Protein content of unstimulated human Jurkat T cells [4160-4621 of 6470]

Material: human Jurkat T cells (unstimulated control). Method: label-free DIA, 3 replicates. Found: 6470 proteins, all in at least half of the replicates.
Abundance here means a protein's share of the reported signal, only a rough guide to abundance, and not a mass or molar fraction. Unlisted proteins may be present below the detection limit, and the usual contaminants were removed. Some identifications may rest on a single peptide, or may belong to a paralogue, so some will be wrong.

METTL14, N(6)-adenosine-methyltransferase non-catalytic subunit METTL14 | 17 ppm
YPEL5, Protein yippee-like 5 | 17 ppm
SKIC3, Superkiller complex protein 3 | 17 ppm
COMMD9, COMM domain-containing protein 9 | 17 ppm
MFN1, Mitofusin-1 | 17 ppm
LHPP, Phospholysine phosphohistidine inorganic pyrophosphate phosphatase | 17 ppm
CPSF6, Cleavage and polyadenylation specificity factor subunit 6 | 17 ppm
POU2F1, POU domain, class 2, transcription factor 1 | 17 ppm
NOP9, Nucleolar protein 9 | 17 ppm
OGA, Protein O-GlcNAcase | 16 ppm
CIAO3, Cytosolic iron-sulfur assembly component 3 | 16 ppm
ECSIT, Evolutionarily conserved signaling intermediate in Toll pathway, mitochondrial | 16 ppm
DOK1, Docking protein 1 | 16 ppm
MOCS3, Adenylyltransferase and sulfurtransferase MOCS3 | 16 ppm
PACSIN3, Protein kinase C and casein kinase substrate in neurons protein 3 | 16 ppm
CBL, E3 ubiquitin-protein ligase CBL | 16 ppm
MRPL3, Large ribosomal subunit protein uL3m | 16 ppm
RSL24D1, Probable ribosome biogenesis protein RLP24 | 16 ppm
LMO7, LIM domain only protein 7 | 16 ppm
YBEY, Endoribonuclease YbeY | 16 ppm
TSC2, Tuberin | 16 ppm
ARID1B, AT-rich interactive domain-containing protein 1B | 16 ppm
SLU7, Pre-mRNA-splicing factor SLU7 | 16 ppm
SRD5A3, Polyprenal reductase | 16 ppm
GOSR2, Golgi SNAP receptor complex member 2 | 16 ppm
ORC6, Origin recognition complex subunit 6 | 16 ppm
FAM3C, Protein FAM3C | 16 ppm
APBB1IP, Amyloid beta A4 precursor protein-binding family B member 1-interacting protein | 16 ppm
WDR73, Integrator complex assembly factor WDR73 | 16 ppm
EPHX1, Epoxide hydrolase 1 | 16 ppm
MTCL2, Microtubule cross-linking factor 2 | 16 ppm
RNF138, E3 ubiquitin-protein ligase RNF138 | 16 ppm
SPTBN4, Spectrin beta chain, non-erythrocytic 4 | 16 ppm
RNF113A, E3 ubiquitin-protein ligase RNF113A | 16 ppm
MLKL, Mixed lineage kinase domain-like protein | 16 ppm
FAHD1, Oxaloacetate tautomerase FAHD1, mitochondrial | 16 ppm
AEBP2, Zinc finger protein AEBP2 | 16 ppm
ELP6, Elongator complex protein 6 | 16 ppm
ITPR3, Inositol 1,4,5-trisphosphate-gated calcium channel ITPR3 | 16 ppm
SLC25A33, Solute carrier family 25 member 33 | 16 ppm
TIMM29, Mitochondrial import inner membrane translocase subunit Tim29 | 16 ppm
SELENOS, Selenoprotein S | 16 ppm
SIRT1, NAD-dependent protein deacetylase sirtuin-1 | 16 ppm
RAVER1, Ribonucleoprotein PTB-binding 1 | 16 ppm
RPRD2, Regulation of nuclear pre-mRNA domain-containing protein 2 | 16 ppm
TMEM106B, Transmembrane protein 106B | 16 ppm
ARFGEF2, Brefeldin A-inhibited guanine nucleotide-exchange protein 2 | 16 ppm
PSMG4, Proteasome assembly chaperone 4 | 16 ppm
CCNH, Cyclin-H | 16 ppm
NAA30, N-alpha-acetyltransferase 30 | 16 ppm
ARAF/BRAF, Serine/threonine-protein kinase A-Raf | 16 ppm
PTGR3, Prostaglandin reductase 3 | 16 ppm
QSOX2, Sulfhydryl oxidase 2 | 16 ppm
DNMT3A, DNA (cytosine-5)-methyltransferase 3A | 16 ppm
AP3M1, AP-3 complex subunit mu-1 | 16 ppm
ABHD12, Lysophosphatidylserine lipase ABHD12 | 16 ppm
MAP2K7, Dual specificity mitogen-activated protein kinase kinase 7 | 16 ppm
RNGTT, mRNA-capping enzyme | 16 ppm
CLEC11A, C-type lectin domain family 11 member A | 16 ppm
THG1L, Probable tRNA(His) guanylyltransferase | 16 ppm
ASF1B, Histone chaperone ASF1B | 16 ppm
FASTKD2, FAST kinase domain-containing protein 2, mitochondrial | 16 ppm
UBE2T, Ubiquitin-conjugating enzyme E2 T | 16 ppm
FLOT1, Flotillin-1 | 16 ppm
TBC1D9B, TBC1 domain family member 9B | 16 ppm
DIS3L2, DIS3-like exonuclease 2 | 16 ppm
EP300, Histone acetyltransferase p300 | 16 ppm
HAUS5, HAUS augmin-like complex subunit 5 | 16 ppm
S100A4, Protein S100-A4 | 16 ppm
MAP3K7, Mitogen-activated protein kinase kinase kinase 7 | 16 ppm
SF3B4, Splicing factor 3B subunit 4 | 16 ppm
BLOC1S5, Biogenesis of lysosome-related organelles complex 1 subunit 5 | 16 ppm
REEP6, Receptor expression-enhancing protein 6 | 16 ppm
DTWD2, tRNA-uridine aminocarboxypropyltransferase 2 | 16 ppm
HAO2/HAO1, 2-Hydroxyacid oxidase 2 | 16 ppm
TBP, TATA-box-binding protein | 16 ppm
SREBF2, Sterol regulatory element-binding protein 2 | 16 ppm
TOP3A, DNA topoisomerase 3-alpha | 16 ppm
SCAI, Protein SCAI | 16 ppm
REEP5, Receptor expression-enhancing protein 5 | 16 ppm
REL, Proto-oncogene c-Rel | 16 ppm
PIK3R4, Phosphoinositide 3-kinase regulatory subunit 4 | 16 ppm
CGN, Cingulin | 16 ppm
MOCS1, Molybdenum cofactor biosynthesis protein 1 | 16 ppm
DVL2, Segment polarity protein dishevelled homolog DVL-2 | 16 ppm
EPHX2, Bifunctional epoxide hydrolase 2 | 16 ppm
ZDHHC20, Palmitoyltransferase ZDHHC20 | 16 ppm
NDUFB5, NADH dehydrogenase [ubiquinone] 1 beta subcomplex subunit 5, mitochondrial | 16 ppm
COX11, Cytochrome c oxidase assembly protein COX11, mitochondrial | 16 ppm
TBC1D1, TBC1 domain family member 1 | 16 ppm
TMEM161A, Transmembrane protein 161A | 16 ppm
MRPL20, Large ribosomal subunit protein bL20m | 16 ppm
USP19, Ubiquitin carboxyl-terminal hydrolase 19 | 16 ppm
MED16, Mediator of RNA polymerase II transcription subunit 16 | 16 ppm
CNOT11, CCR4-NOT transcription complex subunit 11 | 16 ppm
ENPP4, Bis(5'-adenosyl)-triphosphatase ENPP4 | 16 ppm
IL2RG, Cytokine receptor common subunit gamma | 16 ppm
ACTR8, Actin-related protein 8 | 16 ppm
RMND5A, E3 ubiquitin-protein transferase RMND5A | 16 ppm
FKBP15, FK506-binding protein 15 | 16 ppm
NMD3, 60S ribosomal export protein NMD3 | 16 ppm
UBE3C, Ubiquitin-protein ligase E3C | 16 ppm
NSMCE2, E3 SUMO-protein ligase NSE2 | 16 ppm
BECN1, Beclin-1 | 16 ppm
EMC3, ER membrane protein complex subunit 3 | 16 ppm
FSD1, Fibronectin type III and SPRY domain-containing protein 1 | 16 ppm
BCL2L12, Bcl-2-like protein 12 | 16 ppm
DHX40, Probable ATP-dependent RNA helicase DHX40 | 16 ppm
ELOVL1, Very long chain fatty acid elongase 1 | 16 ppm
FSCN1, Fascin | 16 ppm
TSEN2, tRNA-splicing endonuclease subunit Sen2 | 16 ppm
YLPM1, YLP motif-containing protein 1 | 16 ppm
NSD3, Histone-lysine N-methyltransferase NSD3 | 16 ppm
ERCC1, DNA excision repair protein ERCC-1 | 16 ppm
TRIT1, tRNA dimethylallyltransferase | 16 ppm
AVEN, Cell death regulator Aven | 16 ppm
NDUFS6, NADH dehydrogenase [ubiquinone] iron-sulfur protein 6, mitochondrial | 16 ppm
FHL3, Four and a half LIM domains protein 3 | 16 ppm
DEGS1, Sphingolipid delta(4)-desaturase DES1 | 16 ppm
UHRF2/UHRF1, E3 ubiquitin-protein ligase UHRF2 | 16 ppm
TAF8, Transcription initiation factor TFIID subunit 8 | 16 ppm
MAP2K6, Dual specificity mitogen-activated protein kinase kinase 6 | 16 ppm
SDHD, Succinate dehydrogenase [ubiquinone] cytochrome b small subunit, mitochondrial | 16 ppm
PAPOLG, Poly(A) polymerase gamma | 16 ppm
TST, Thiosulfate sulfurtransferase | 16 ppm
TAF6, Transcription initiation factor TFIID subunit 6 | 16 ppm
PARP16, Protein mono-ADP-ribosyltransferase PARP16 | 16 ppm
MED22, Mediator of RNA polymerase II transcription subunit 22 | 16 ppm
CCP110, Centriolar coiled-coil protein of 110 kDa | 16 ppm
GAS7, Growth arrest-specific protein 7 | 16 ppm
GMIP, GEM-interacting protein | 15 ppm
WDR6, tRNA (34-2'-O)-methyltransferase regulator WDR6 | 15 ppm
TACC1, Transforming acidic coiled-coil-containing protein 1 | 15 ppm
SORL1, Sortilin-related receptor | 15 ppm
PGM2L1, Glucose 1,6-bisphosphate synthase | 15 ppm
PRMT7, Protein arginine N-methyltransferase 7 | 15 ppm
MRPL48, Large ribosomal subunit protein mL48 | 15 ppm
PRKACB, cAMP-dependent protein kinase catalytic subunit beta | 15 ppm
DBT, Lipoamide acyltransferase component of branched-chain alpha-keto acid dehydrogenase complex, mitochondrial | 15 ppm
ANKRD13A, Ankyrin repeat domain-containing protein 13A | 15 ppm
HTT, Huntingtin | 15 ppm
TTF1, Transcription termination factor 1 | 15 ppm
PRRC2A, Protein PRRC2A | 15 ppm
MRPL35, Large ribosomal subunit protein bL35m | 15 ppm
MFGE8, Lactadherin | 15 ppm
MMAB, Corrinoid adenosyltransferase MMAB | 15 ppm
MPHOSPH6, M-phase phosphoprotein 6 | 15 ppm
QRICH1, Transcriptional regulator QRICH1 | 15 ppm
PAK4, Serine/threonine-protein kinase PAK 4 | 15 ppm
COASY, Bifunctional coenzyme A synthase | 15 ppm
RANBP10, Ran-binding protein 10 | 15 ppm
CDK5RAP2, CDK5 regulatory subunit-associated protein 2 | 15 ppm
FHL2, Four and a half LIM domains protein 2 | 15 ppm
SMARCAD1, SWI/SNF-related matrix-associated actin-dependent regulator of chromatin subfamily A containing DEAD/H box 1 | 15 ppm
FAM169A, Soluble lamin-associated protein of 75 kDa | 15 ppm
MICOS13, MICOS complex subunit MIC13 | 15 ppm
DPH3, Diphthamide biosynthesis protein 3 | 15 ppm
EEF2K, Eukaryotic elongation factor 2 kinase | 15 ppm
RNPC3, RNA-binding region-containing protein 3 | 15 ppm
SDHC, Succinate dehydrogenase cytochrome b560 subunit, mitochondrial | 15 ppm
TRMT1L, tRNA (guanine(27)-N(2))-dimethyltransferase | 15 ppm
SFT2D3, Vesicle transport protein SFT2C | 15 ppm
DPP9, Dipeptidyl peptidase 9 | 15 ppm
FN3KRP, Ketosamine-3-kinase | 15 ppm
IRAK4, Interleukin-1 receptor-associated kinase 4 | 15 ppm
MIOS, GATOR2 complex protein MIOS | 15 ppm
RNF5, E3 ubiquitin-protein ligase RNF5 | 15 ppm
KNOP1, Lysine-rich nucleolar protein 1 | 15 ppm
MTR, Methionine synthase | 15 ppm
PHKA1, Phosphorylase b kinase regulatory subunit alpha, skeletal muscle isoform | 15 ppm
IL32, Interleukin-32 | 15 ppm
TSEN34, tRNA-splicing endonuclease subunit Sen34 | 15 ppm
PARP14, Protein mono-ADP-ribosyltransferase PARP14 | 15 ppm
TAF1B, TATA box-binding protein-associated factor RNA polymerase I subunit B | 15 ppm
MEX3A/MEX3C/MEX3B/…, RNA-binding protein MEX3A | 15 ppm
MYB, Transcriptional activator Myb | 15 ppm
GSTZ1, Maleylacetoacetate isomerase | 15 ppm
TCF3, Transcription factor E2-alpha | 15 ppm
DUS2, tRNA-dihydrouridine(20) synthase [NAD(P)+]-like | 15 ppm
MED24, Mediator of RNA polymerase II transcription subunit 24 | 15 ppm
H1-0, Histone H1.0 | 15 ppm
MYC, Myc proto-oncogene protein | 15 ppm
RAB23, Ras-related protein Rab-23 | 15 ppm
TIMM17A, Mitochondrial import inner membrane translocase subunit Tim17-A | 15 ppm
ABI2, Abl interactor 2 | 15 ppm
PRKD2, Serine/threonine-protein kinase D2 | 15 ppm
PPP3R1, Calcineurin subunit B type 1 | 15 ppm
GSE1, Genetic suppressor element 1 | 15 ppm
COPRS, Coordinator of PRMT5 and differentiation stimulator | 15 ppm
UTP11, Probable U3 small nucleolar RNA-associated protein 11 | 15 ppm
TMED1, Transmembrane emp24 domain-containing protein 1 | 15 ppm
TYSND1, Peroxisomal leader peptide-processing protease | 15 ppm
GALT, Galactose-1-phosphate uridylyltransferase | 15 ppm
PTRH1, Peptidyl-tRNA hydrolase | 15 ppm
RPS6KA1, Ribosomal protein S6 kinase alpha-1 | 15 ppm
SYS1, Protein SYS1 homolog | 15 ppm
UNK, RING finger protein unkempt homolog | 15 ppm
ACTR6, Actin-related protein 6 | 15 ppm
PPM1H, Protein phosphatase 1H | 15 ppm
NR2C2, Nuclear receptor subfamily 2 group C member 2 | 15 ppm
MAZ, Myc-associated zinc finger protein | 15 ppm
EIF1AD, Probable RNA-binding protein EIF1AD | 15 ppm
UQCR10, Cytochrome b-c1 complex subunit 9 | 15 ppm
FLAD1, FAD synthase | 15 ppm
TMEM192, Transmembrane protein 192 | 15 ppm
SLC25A40, Mitochondrial glutathione transporter SLC25A40 | 15 ppm
ATP1B1, Sodium/potassium-transporting ATPase subunit beta-1 | 15 ppm
GDAP2, Ganglioside-induced differentiation-associated protein 2 | 15 ppm
ZFP36L1, mRNA decay activator protein ZFP36L1 | 15 ppm
PALD1, Paladin | 15 ppm
DICER1, Endoribonuclease Dicer | 15 ppm
MED12L/MED12, Mediator of RNA polymerase II transcription subunit 12-like protein | 15 ppm
ZNF706, Zinc finger protein 706 | 15 ppm
CIR1, Corepressor interacting with RBPJ 1 | 15 ppm
C1orf174, UPF0688 protein C1orf174 | 15 ppm
MTMR1, Phosphatidylinositol-3-phosphate phosphatase MTMR1 | 15 ppm
BLOC1S3, Biogenesis of lysosome-related organelles complex 1 subunit 3 | 15 ppm
NRBF2, Nuclear receptor-binding factor 2 | 15 ppm
SOD2, Superoxide dismutase [Mn], mitochondrial | 14 ppm
UBE2G2, Ubiquitin-conjugating enzyme E2 G2 | 14 ppm
CEP250, Centrosome-associated protein CEP250 | 14 ppm
VCPIP1, Deubiquitinating protein VCPIP1 | 14 ppm
MAFK, Transcription factor MafK | 14 ppm
WEE1, Wee1-like protein kinase | 14 ppm
TBK1, Serine/threonine-protein kinase TBK1 | 14 ppm
BRAF, Serine/threonine-protein kinase B-raf | 14 ppm
ZC3H8, Zinc finger CCCH domain-containing protein 8 | 14 ppm
HEBP1, Heme-binding protein 1 | 14 ppm
FAM32A, Protein FAM32A | 14 ppm
GOLPH3L, Golgi phosphoprotein 3-like | 14 ppm
HAUS3, HAUS augmin-like complex subunit 3 | 14 ppm
NMI, N-myc-interactor | 14 ppm
CCDC91, Coiled-coil domain-containing protein 91 | 14 ppm
ANAPC2, Anaphase-promoting complex subunit 2 | 14 ppm
ZBTB44, Zinc finger and BTB domain-containing protein 44 | 14 ppm
FBXO6, F-box only protein 6 | 14 ppm
PHF2, Lysine-specific demethylase PHF2 | 14 ppm
LRRC20, Leucine-rich repeat-containing protein 20 | 14 ppm
MTMR6, Phosphatidylinositol-3,5-bisphosphate 3-phosphatase MTMR6 | 14 ppm
AACS, Acetoacetyl-CoA synthetase | 14 ppm
POLG, DNA polymerase subunit gamma-1 | 14 ppm
DHODH, Dihydroorotate dehydrogenase (quinone), mitochondrial | 14 ppm
SEC24D, Protein transport protein Sec24D | 14 ppm
NOL8, Nucleolar protein 8 | 14 ppm
TBC1D17, TBC1 domain family member 17 | 14 ppm
NVL, Nuclear valosin-containing protein-like | 14 ppm
SNTB2, Beta-2-syntrophin | 14 ppm
RARS2, Probable arginine--tRNA ligase, mitochondrial | 14 ppm
SKAP1, Src kinase-associated phosphoprotein 1 | 14 ppm
DTX3L, E3 ubiquitin-protein ligase DTX3L | 14 ppm
NUMB, Protein numb homolog | 14 ppm
ZMYM4, Zinc finger MYM-type protein 4 | 14 ppm
TMEM223, Transmembrane protein 223 | 14 ppm
ZBTB33, Transcriptional regulator Kaiso | 14 ppm
GNA11/GNAQ, Guanine nucleotide-binding protein subunit alpha-11 | 14 ppm
FBXO4, F-box only protein 4 | 14 ppm
TOP3B, DNA topoisomerase 3-beta-1 | 14 ppm
DDX31, ATP-dependent DNA helicase DDX31 | 14 ppm
TDP1, Tyrosyl-DNA phosphodiesterase 1 | 14 ppm
PPIP5K2, Inositol hexakisphosphate and diphosphoinositol-pentakisphosphate kinase 2 | 14 ppm
PHKB, Phosphorylase b kinase regulatory subunit beta | 14 ppm
ARID4A, AT-rich interactive domain-containing protein 4A | 14 ppm
RAD51AP1, RAD51-associated protein 1 | 14 ppm
ZCCHC4, rRNA N(6)-adenosine-methyltransferase ZCCHC4 | 14 ppm
APOOL, MICOS complex subunit MIC27 | 14 ppm
COG4, Conserved oligomeric Golgi complex subunit 4 | 14 ppm
ITCH, E3 ubiquitin-protein ligase Itchy homolog | 14 ppm
MCOLN3, Mucolipin-3 | 14 ppm
CDC23, Cell division cycle protein 23 homolog | 14 ppm
PTPRF, Receptor-type tyrosine-protein phosphatase F | 14 ppm
RETREG3, Reticulophagy regulator 3 | 14 ppm
CNNM3, Metal transporter CNNM3 | 14 ppm
OAS2, 2'-5'-oligoadenylate synthase 2 | 14 ppm
POLR2I, DNA-directed RNA polymerase II subunit RPB9 | 14 ppm
SGTB, Small glutamine-rich tetratricopeptide repeat-containing protein beta | 14 ppm
AP3M2/AP3M1, AP-3 complex subunit mu-2 | 14 ppm
IMPA2, Inositol monophosphatase 2 | 14 ppm
IBA57, Iron-sulfur cluster assembly factor IBA57, mitochondrial | 14 ppm
NADSYN1, Glutamine-dependent NAD(+) synthetase | 14 ppm
CDCA5, Sororin | 14 ppm
TADA1, Transcriptional adapter 1 | 14 ppm
RPL7L1, Ribosomal protein uL30-like | 14 ppm
RPP25L, Ribonuclease P protein subunit p25-like protein | 14 ppm
UTP25, U3 small nucleolar RNA-associated protein 25 homolog | 14 ppm
ZNG1B/ZNG1A, Zinc-regulated GTPase metalloprotein activator 1B | 14 ppm
IGLL5, Immunoglobulin lambda-like polypeptide 5 | 14 ppm
ZBTB7A, Zinc finger and BTB domain-containing protein 7A | 14 ppm
RAP1GAP2, Rap1 GTPase-activating protein 2 | 14 ppm
CEP55, Centrosomal protein of 55 kDa | 14 ppm
TUBB6, Tubulin beta-6 chain | 14 ppm
ELOF1, Transcription elongation factor 1 homolog | 14 ppm
STAT6, Signal transducer and activator of transcription 6 | 14 ppm
SLFN11, Schlafen family member 11 | 14 ppm
C5orf24, UPF0461 protein C5orf24 | 14 ppm
SKA1, SKA complex subunit 1 | 14 ppm
RSAD1, Radical S-adenosyl methionine domain-containing protein 1, mitochondrial | 14 ppm
EIF2AK4, eIF-2-alpha kinase GCN2 | 14 ppm
ERICH1, Glutamate-rich protein 1 | 14 ppm
TTC19, Tetratricopeptide repeat protein 19, mitochondrial | 14 ppm
PLOD1, Procollagen-lysine,2-oxoglutarate 5-dioxygenase 1 | 14 ppm
ELL, RNA polymerase II elongation factor ELL | 14 ppm
UBASH3B, Ubiquitin-associated and SH3 domain-containing protein B | 14 ppm
CNEP1R1, Nuclear envelope phosphatase-regulatory subunit 1 | 14 ppm
ATXN2, Ataxin-2 | 14 ppm
VPS72, Vacuolar protein sorting-associated protein 72 homolog | 14 ppm
CPSF7, Cleavage and polyadenylation specificity factor subunit 7 | 14 ppm
KMT2A, Histone-lysine N-methyltransferase 2A | 14 ppm
COG3, Conserved oligomeric Golgi complex subunit 3 | 14 ppm
TRIM32, E3 ubiquitin-protein ligase TRIM32 | 14 ppm
DOK2, Docking protein 2 | 14 ppm
ZNF280C, Zinc finger protein 280C | 14 ppm
NFXL1, NF-X1-type zinc finger protein NFXL1 | 14 ppm
VPS53, Vacuolar protein sorting-associated protein 53 homolog | 14 ppm
PRRC2B, Protein PRRC2B | 14 ppm
ARB2A, Cotranscriptional regulator ARB2A | 14 ppm
CYBRD1, Plasma membrane ascorbate-dependent reductase CYBRD1 | 14 ppm
MON1B, Vacuolar fusion protein MON1 homolog B | 14 ppm
EEF1AKMT2, EEF1A lysine methyltransferase 2 | 14 ppm
CKB, Creatine kinase B-type | 14 ppm
CENPA, Histone H3-like centromeric protein A | 14 ppm
THAP12, 52 kDa repressor of the inhibitor of the protein kinase | 14 ppm
ORMDL3/ORMDL1, ORM1-like protein 3 | 14 ppm
TMEM126B, Complex I assembly factor TMEM126B, mitochondrial | 14 ppm
TMEM70, Transmembrane protein 70, mitochondrial | 14 ppm
AK4, Adenylate kinase 4, mitochondrial | 14 ppm
POMGNT2, Protein O-linked-mannose beta-1,4-N-acetylglucosaminyltransferase 2 | 14 ppm
PIK3CA, Phosphatidylinositol 4,5-bisphosphate 3-kinase catalytic subunit alpha isoform | 14 ppm
TJAP1, Tight junction-associated protein 1 | 14 ppm
ZNF121, Zinc finger protein 121 | 14 ppm
ARL6, ADP-ribosylation factor-like protein 6 | 14 ppm
ZFAND2B, AN1-type zinc finger protein 2B | 14 ppm
MIDEAS, Mitotic deacetylase-associated SANT domain protein | 14 ppm
PARP2, Poly [ADP-ribose] polymerase 2 | 14 ppm
UFSP2, Ufm1-specific protease 2 | 14 ppm
BPHL, Serine hydrolase BPHL | 14 ppm
IFIT5, Interferon-induced protein with tetratricopeptide repeats 5 | 14 ppm
SIRT2, NAD-dependent protein deacetylase sirtuin-2 | 14 ppm
KAT8, Histone acetyltransferase KAT8 | 14 ppm
CCNB2, G2/mitotic-specific cyclin-B2 | 14 ppm
BSDC1, BSD domain-containing protein 1 | 14 ppm
MASP1, Mannan-binding lectin serine protease 1 | 14 ppm
STAG1, Cohesin subunit SA-1 | 14 ppm
YTHDF1, YTH domain-containing family protein 1 | 14 ppm
SLAMF6, SLAM family member 6 | 14 ppm
FNTB, Protein farnesyltransferase subunit beta | 14 ppm
NT5DC2, 5'-nucleotidase domain-containing protein 2 | 14 ppm
DMXL2, DmX-like protein 2 | 14 ppm
ALG3, Dol-P-Man:Man(5)GlcNAc(2)-PP-Dol alpha-1,3-mannosyltransferase | 14 ppm
IRF2BPL, Probable E3 ubiquitin-protein ligase IRF2BPL | 14 ppm
ALCAM, CD166 antigen | 14 ppm
VCL, Vinculin | 13 ppm
SMG6, Telomerase-binding protein EST1A | 13 ppm
NIPSNAP3A, Protein NipSnap homolog 3A | 13 ppm
EML3, Echinoderm microtubule-associated protein-like 3 | 13 ppm
UTP23, rRNA-processing protein UTP23 homolog | 13 ppm
XYLB, Xylulose kinase | 13 ppm
CEP85, Centrosomal protein of 85 kDa | 13 ppm
CDC37L1, Hsp90 co-chaperone Cdc37-like 1 | 13 ppm
TUT7, Terminal uridylyltransferase 7 | 13 ppm
PLA2G15, Lysosomal phospholipase A and acyltransferase | 13 ppm
TASOR2, Protein TASOR 2 | 13 ppm
C16orf87, UPF0547 protein C16orf87 | 13 ppm
ITGA5, Integrin alpha-5 | 13 ppm
MIA3, Transport and Golgi organization protein 1 homolog | 13 ppm
PCBD1, Pterin-4-alpha-carbinolamine dehydratase | 13 ppm
BNIP2, BCL2/adenovirus E1B 19 kDa protein-interacting protein 2 | 13 ppm
VLDLR, Very low-density lipoprotein receptor | 13 ppm
CLK2, Dual specificity protein kinase CLK2 | 13 ppm
HUS1, Checkpoint protein HUS1 | 13 ppm
NCKIPSD, NCK-interacting protein with SH3 domain | 13 ppm
NUP42, Nucleoporin NUP42 | 13 ppm
EPN1, Epsin-1 | 13 ppm
SRCAP, Helicase SRCAP | 13 ppm
TXNL4A, Thioredoxin-like protein 4A | 13 ppm
PXMP2, Peroxisomal membrane protein 2 | 13 ppm
MAPK8, Mitogen-activated protein kinase 8 | 13 ppm
CTSG, Cathepsin G | 13 ppm
CHCHD7, Coiled-coil-helix-coiled-coil-helix domain-containing protein 7 | 13 ppm
TARBP2, RISC-loading complex subunit TARBP2 | 13 ppm
NSRP1, Nuclear speckle splicing regulatory protein 1 | 13 ppm
ARFGEF1, Brefeldin A-inhibited guanine nucleotide-exchange protein 1 | 13 ppm
ELP5, Elongator complex protein 5 | 13 ppm
AMDHD1, Probable imidazolonepropionase | 13 ppm
PBXIP1, Pre-B-cell leukemia transcription factor-interacting protein 1 | 13 ppm
OBI1, ORC ubiquitin ligase 1 | 13 ppm
BRD7, Bromodomain-containing protein 7 | 13 ppm
PPP1R11, E3 ubiquitin-protein ligase PPP1R11 | 13 ppm
VMA22, Vacuolar ATPase assembly protein VMA22 | 13 ppm
NFX1, Transcriptional repressor NF-X1 | 13 ppm
RNF185, E3 ubiquitin-protein ligase RNF185 | 13 ppm
WDR11, WD repeat-containing protein 11 | 13 ppm
ZC3H7B, Zinc finger CCCH domain-containing protein 7B | 13 ppm
AURKA, Aurora kinase A | 13 ppm
ANKH, Mineralization regulator ANKH | 13 ppm
SHC1, SHC-transforming protein 1 | 13 ppm
ATPAF1, ATP synthase mitochondrial F1 complex assembly factor 1 | 13 ppm
SS18, Protein SSXT | 13 ppm
OSGEPL1, tRNA N6-adenosine threonylcarbamoyltransferase, mitochondrial | 13 ppm
NCEH1, Neutral cholesterol ester hydrolase 1 | 13 ppm
CHD6/CHD8, Chromodomain-helicase-DNA-binding protein 6 | 13 ppm
PCCA, Propionyl-CoA carboxylase alpha chain, mitochondrial | 13 ppm
SP3, Transcription factor Sp3 | 13 ppm
PCGF6, Polycomb group RING finger protein 6 | 13 ppm
TMED3, Transmembrane emp24 domain-containing protein 3 | 13 ppm
ZNF281, Zinc finger protein 281 | 13 ppm
MRPL28, Large ribosomal subunit protein bL28m | 13 ppm
RASSF5, Ras association domain-containing protein 5 | 13 ppm
PPHLN1, Periphilin-1 | 13 ppm
CKAP4, Cytoskeleton-associated protein 4 | 13 ppm
GRK6, G protein-coupled receptor kinase 6 | 13 ppm
RPP40, Ribonuclease P protein subunit p40 | 13 ppm
FBXO38, F-box only protein 38 | 13 ppm
TRAFD1, TRAF-type zinc finger domain-containing protein 1 | 13 ppm
SRGAP2, SLIT-ROBO Rho GTPase-activating protein 2 | 13 ppm
MYH11, Myosin-11 | 13 ppm
USP36, Ubiquitin carboxyl-terminal hydrolase 36 | 13 ppm
CD1A, T-cell surface glycoprotein CD1a | 13 ppm
NGLY1, Peptide-N(4)-(N-acetyl-beta-glucosaminyl)asparagine amidase | 13 ppm
ARID5B, AT-rich interactive domain-containing protein 5B | 13 ppm
TSC22D4, TSC22 domain family protein 4 | 13 ppm
LYRM4, LYR motif-containing protein 4 | 13 ppm
MICOS10, MICOS complex subunit MIC10 | 13 ppm
TFPT, TCF3 fusion partner | 13 ppm
ARID3A, AT-rich interactive domain-containing protein 3A | 13 ppm
TBC1D2B, TBC1 domain family member 2B | 13 ppm
IFT140, Intraflagellar transport protein 140 homolog | 13 ppm
TIMM10B, Mitochondrial import inner membrane translocase subunit Tim10 B | 13 ppm
CHAC2, Glutathione-specific gamma-glutamylcyclotransferase 2 | 13 ppm
SVIL, Supervillin | 13 ppm
SENP1, Sentrin-specific protease 1 | 13 ppm
FUCA1, Tissue alpha-L-fucosidase | 13 ppm
DPYD, Dihydropyrimidine dehydrogenase [NADP(+)] | 13 ppm
CTDNEP1, CTD nuclear envelope phosphatase 1 | 13 ppm
MAD2L1BP, MAD2L1-binding protein | 13 ppm
KCTD10, BTB/POZ domain-containing adapter for CUL3-mediated RhoA degradation protein 3 | 13 ppm
SUN1, SUN domain-containing protein 1 | 13 ppm
IP6K1, Inositol hexakisphosphate kinase 1 | 13 ppm
STX16, Syntaxin-16 | 13 ppm
SYNJ2BP, Synaptojanin-2-binding protein | 13 ppm
KNL1, Outer kinetochore KNL1 complex subunit KNL1 | 13 ppm
ATG101, Autophagy-related protein 101 | 13 ppm
ATE1, Arginyl-tRNA--protein transferase 1 | 13 ppm
UBXN6, UBX domain-containing protein 6 | 13 ppm
TMEM65, Transmembrane protein 65 | 13 ppm
VAV2, Guanine nucleotide exchange factor VAV2 | 13 ppm
TXNDC15, Thioredoxin domain-containing protein 15 | 13 ppm
EXOG, Nuclease EXOG, mitochondrial | 13 ppm
RMC1, Regulator of MON1-CCZ1 complex | 13 ppm
DNM3, Dynamin-3 | 13 ppm
MAN1A2, Mannosyl-oligosaccharide 1,2-alpha-mannosidase IB | 13 ppm
RFXAP, Regulatory factor X-associated protein | 13 ppm
RPP14, Ribonuclease P protein subunit p14 | 13 ppm
KDSR, 3-ketodihydrosphingosine reductase | 13 ppm
WDR54, WD repeat-containing protein 54 | 13 ppm
APTX, Aprataxin | 13 ppm
RICTOR, Rapamycin-insensitive companion of mTOR | 13 ppm
YIPF4, Protein YIPF4 | 13 ppm
TRMT61B, tRNA (adenine(58)-N(1))-methyltransferase, mitochondrial | 13 ppm
RSF1, Remodeling and spacing factor 1 | 13 ppm
QPCTL, Glutaminyl-peptide cyclotransferase-like protein | 13 ppm
SS18L2, SS18-like protein 2 | 13 ppm
UTRN, Utrophin | 13 ppm